# lukD, Leukotoxin LukD in Staphylococcus aureus

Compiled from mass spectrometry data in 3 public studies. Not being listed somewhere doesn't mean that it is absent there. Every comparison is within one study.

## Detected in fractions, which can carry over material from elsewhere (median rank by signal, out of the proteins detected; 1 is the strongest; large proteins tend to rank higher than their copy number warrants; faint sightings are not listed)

cultured cells, culture medium [no. 150 of 500 (3 studies, 22 to 200)]

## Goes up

secreted proteins from Staphylococcus aureus USA300 LAC cultures grown in TSB; 6 h vs 3 h of growth: 2.7× (n=4)

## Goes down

secreted proteins (TCA-precipitated culture supernatant) of Staphylococcus aureus USA300 LAC grown in TSB for 5 h; xdrA mutant vs wild type, mid-exponential phase (5 h): 2.4× (n=3)
secreted proteins from Staphylococcus aureus USA300 LAC cultures grown in TSB; 16 h vs 3 h of growth: 2.5× (n=4)
culture supernatant (secretome) of methicillin-resistant Staphylococcus aureus MRSA-1369 grown in chemically defined medium; SS1045B (0.5 uM, 18 h) vs DMSO vehicle: 2× (n=3)